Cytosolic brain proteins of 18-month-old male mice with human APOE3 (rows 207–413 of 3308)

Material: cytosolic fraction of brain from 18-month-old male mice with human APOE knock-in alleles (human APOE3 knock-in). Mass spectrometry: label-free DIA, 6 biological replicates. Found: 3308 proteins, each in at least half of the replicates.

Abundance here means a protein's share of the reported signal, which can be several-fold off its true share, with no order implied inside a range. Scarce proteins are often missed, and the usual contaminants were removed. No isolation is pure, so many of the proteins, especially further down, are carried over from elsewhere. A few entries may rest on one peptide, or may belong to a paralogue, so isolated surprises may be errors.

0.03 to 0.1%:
Acaa2: known location: mitochondrion; Acat1: known location: mitochondrion; Acly: known location: cytoplasm and cytosol; Aco1: known location: cytoplasm and cytosol; Acp1: known location: cytoplasm; Actr1a: known location: cytoplasm and cytoskeleton; Actr1b: known location: cytoplasm and cytoskeleton; Actr2: known location: cytoplasm and cytoskeleton; Actr3: known location: cytoplasm and cytoskeleton; Adh5: known location: cytoplasm; Ahcy: known location: cytoplasm and melanosome; Akr1a1: known location: cytoplasm and cytosol; Aldh1l1: known location: cytoplasm and cytosol; Aldh2: known location: mitochondrion; Aldh6a1: known location: mitochondrion; Anxa6: known location: cytoplasm and melanosome; Arl2: known location: mitochondrion and cytoplasm; Arpc2: known location: cytoplasm and cytoskeleton; Arpc5: known location: cytoplasm and cytoskeleton; Arpc5l: known location: cytoplasm and cytoskeleton; Arrb1: known location: cytoplasm and nucleus; Arsb: known location: lysosome and cell surface.
Atp5f1a: known location: mitochondrion and cell membrane; Atp5f1b: known location: mitochondrion; Atp6v0a1: known location: cytoplasmic vesicle and clathrin-coated vesicle membrane; Atp6v0c: known location: cytoplasmic vesicle and clathrin-coated vesicle membrane; Atp6v0d1: known location: membrane and lysosome; Atp6v1b1: known location: apical cell membrane and basolateral cell membrane; Atp6v1e1: known location: apical cell membrane and cytoplasmic vesicle; Atp6v1h: known location: cytoplasmic vesicle and clathrin-coated vesicle membrane; Bin1: known location: nucleus and cytoplasm; Blmh: known location: cytoplasm and cytoplasmic granule; Cadps: known location: synapse and cytoplasmic vesicle; Cap2: known location: cell membrane; Capzb: known location: cytoplasm and cytoskeleton; Cct3: known location: cytoplasm; Cct4: known location: cytoplasm and melanosome; Cct8: known location: cytoplasm and cytoskeleton; Cndp2: known location: cytoplasm; Cnp: known location: membrane and melanosome; Cnrip1; Coro1a: known location: cytoplasm and cytoskeleton; Cpne6: known location: cytoplasm and cell membrane; Csrp1: known location: nucleus.
Ctsd: known location: lysosome and melanosome; Dctn2: known location: cytoplasm and cytoskeleton; Ddah1; Ddt: known location: cytoplasm; Ddx39b: known location: nucleus and cytoplasm; Dlat: known location: mitochondrion; Dld: known location: mitochondrion and nucleus; Dlst: known location: mitochondrion and nucleus; Dnajc6: known location: cytoplasmic vesicle and clathrin-coated vesicle; Dnm3: known location: cytoplasm and cytoskeleton; Dpysl4: known location: cytoplasm; Dpysl5: known location: cytoplasm; Dstn; Efhd2: known location: membrane raft; Eif4a2; Eif5a: known location: cytoplasm and nucleus; Epb41l3: known location: cytoplasm and cytoskeleton; Esd: known location: cytoplasm and cytoplasmic vesicle; Etfa: known location: mitochondrion; Etfb: known location: mitochondrion; Fabp7: known location: cytoplasm; Fasn: known location: cytoplasm and melanosome.
Fau: known location: nucleus and cytoplasm; Fkbp2: known location: endoplasmic reticulum; Fth1: known location: cytoplasm and cytoplasmic vesicle; G3bp2: known location: cytoplasm and stress granule; Gatd3: known location: mitochondrion; Glrx: known location: cytoplasm; Gls: known location: mitochondrion and cytoplasm; Gpd1l: known location: cytoplasm; Grhpr; Gsr: known location: mitochondrion and cytoplasm; Gstm5: known location: cytoplasm; Gsto1: known location: cytoplasm and cytosol; H2ac20: known location: nucleus and chromosome; H2bc7: known location: nucleus and chromosome; Hagh: known location: mitochondrion and cytoplasm; Hapln2: known location: secreted and extracellular space; Hbb-y; Hdhd2; Hk1: known location: mitochondrion and cytoplasm; Hnrnpa2b1: known location: nucleus and nucleoplasm; Hnrnpd: known location: nucleus and cytoplasm; Hnrnpk: known location: cytoplasm and nucleus.
Hnrnpu: known location: nucleus and chromosome; Hpcal1: known location: membrane; Hprt1: known location: cytoplasm; Hspa2: known location: cytoplasm and cytoskeleton; Hspa5: known location: endoplasmic reticulum and melanosome; Hspa9: known location: mitochondrion and nucleus; Idh1: known location: cytoplasm and cytosol; Ina; Lap3: known location: cytoplasm; Lgalsl; Lxn: known location: cytoplasm; Map1b: known location: cytoplasm and cytoskeleton; Map2k1: known location: cytoplasm and cytoskeleton; Mapk1: known location: cytoplasm and cytoskeleton; Mapre2: known location: cytoplasm and cytoskeleton; Mif: known location: secreted and cytoplasm; Napg: known location: membrane and Golgi; Naxe: known location: mitochondrion and secreted; Ncald; Ncam1: known location: cell membrane; Ncan: known location: secreted; Nefm: known location: cytoplasm and cytoskeleton.
Nme2: known location: cytoplasm and cell projection; Nptn: known location: cell membrane and postsynaptic density; Nt5c: known location: cytoplasm; Nudt3: known location: cytoplasm and nucleus; Ogdh: known location: mitochondrion and nucleus; Ola1: known location: cytoplasm and nucleus; Omg: known location: cell membrane; Omp: known location: cytoplasm; Oxct1: known location: mitochondrion; Oxr1: known location: mitochondrion and nucleus; Pabpc1: known location: cytoplasm and stress granule; Pafah1b1: known location: cytoplasm and cytoskeleton; Pafah1b3: known location: cytoplasm; Pc: known location: mitochondrion; Pcbp1: known location: nucleus and cytoplasm; Pclo: known location: presynaptic active zone; Pcmt1: known location: cytoplasm and cytosol; Pcp4; Pdhb: known location: mitochondrion; Pdia3: known location: endoplasmic reticulum and melanosome; Pfkl: known location: cytoplasm; Pgm1: known location: cytoplasm.
Pgm2l1: known location: cytoplasm and cytosol; Pitpna: known location: cytoplasm and nucleus; Ppa1: known location: cytoplasm; Ppib: known location: endoplasmic reticulum and melanosome; Ppp1cb: known location: cytoplasm and nucleus; Ppp1r7: known location: nucleus; Ppp3cb: known location: cytoplasm; Ppp3r1: known location: cytoplasm and cytosol; Prdx3: known location: mitochondrion and cytoplasm; Prkar2b: known location: cytoplasm and cell membrane; Prkcb: known location: cytoplasm and nucleus; Psma1: known location: cytoplasm and nucleus; Psma6: known location: cytoplasm and nucleus; Psma7: known location: cytoplasm and nucleus; Psmb2: known location: cytoplasm and nucleus; Psmb6: known location: cytoplasm and nucleus; Ptpa: known location: cytoplasm and nucleus; Ptprz1: known location: cell membrane and secreted; Pura: known location: nucleus; Pygm; Rab10: known location: cytoplasmic vesicle membrane and Golgi; Rab11b: known location: recycling endosome membrane and cytoplasmic vesicle.
Rab1a: known location: Golgi and endoplasmic reticulum; Rab1b: known location: cytoplasm and membrane; Rab5a: known location: cell membrane and early endosome membrane; Rab6b: known location: Golgi and endoplasmic reticulum; Rab7a: known location: cytoplasmic vesicle and phagosome membrane; Rab8a: known location: cell membrane and Golgi; Rack1: known location: cell membrane and cytoplasm; Ran: known location: nucleus and cytoplasm; Rap1gds1: known location: cytoplasm and cytosol; Rpl11: known location: nucleus and nucleolus; Rpl14: known location: cytoplasm; Rpl6: known location: cytoplasm and cytosol; Rpl7: known location: cytoplasm; Rplp1; Rps10: known location: cytoplasm and nucleus; Rps16: known location: cytoplasm and nucleus; Rps18: known location: cytoplasm; Rps3: known location: cytoplasm and nucleus; Rps6: known location: cytoplasm and nucleus; Rps6ka2: known location: nucleus and cytoplasm; Rps6ka5: known location: nucleus; Rps9: known location: cytoplasm and nucleus.
Rpsa: known location: cell membrane and cytoplasm; Rtn1: known location: endoplasmic reticulum and Golgi; Sar1a: known location: endoplasmic reticulum and Golgi; Sars1: known location: cytoplasm and nucleus; Scrn1: known location: cytoplasm; Sdha: known location: mitochondrion; Selenbp1: known location: nucleus and cytoplasm; Septin5: known location: cytoplasm and cytoskeleton; Shank1: known location: cytoplasm and synapse; Slc1a2: known location: cell membrane; Srm; St13: known location: cytoplasm; Sucla2: known location: mitochondrion; Suclg1: known location: mitochondrion; Sumo2: known location: nucleus and pml body; Syngr1: known location: cytoplasmic vesicle and secretory vesicle; Synj1: known location: cytoplasm and perinuclear region; Syt1: known location: cytoplasmic vesicle and secretory vesicle membrane; Tagln3; Tnr: known location: secreted and extracellular space; Tom1l2; Tst: known location: mitochondrion.
Tubal3: known location: cytoplasm and cytoskeleton; Tubb2b: known location: cytoplasm and cytoskeleton; Ube2l3: known location: nucleus and cytoplasm; Ube2o: known location: cytoplasm and nucleus; Usp14: known location: cytoplasm and cell membrane; Usp5: known location: cytoplasm and stress granule; Vat1l; Vps35: known location: cytoplasm and membrane; Ywhah: known location: cytoplasm.